== Lactoylglutathione lyase (GLO1), Macaca fascicularis ==

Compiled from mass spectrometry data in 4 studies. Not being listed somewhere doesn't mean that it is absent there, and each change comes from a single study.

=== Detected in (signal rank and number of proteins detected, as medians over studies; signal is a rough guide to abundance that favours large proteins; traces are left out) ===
- spinal cord; no. 240 of 5200 (1 study)
- liver; no. 280 of 4300 (1 study)
- cerebral cortex; no. 440 of 5300 (1 study)
- sperm; no. 700 of 1500 (1 study)

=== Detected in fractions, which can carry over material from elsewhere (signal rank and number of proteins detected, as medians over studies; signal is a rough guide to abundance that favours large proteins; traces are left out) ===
- cerebral cortex, synaptosomes; no. 260 of 7900 (1 study)

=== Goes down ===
- sperm of adult cynomolgus macaques | cryopreservation without AFP III vs fresh | 2.3-fold (n=3)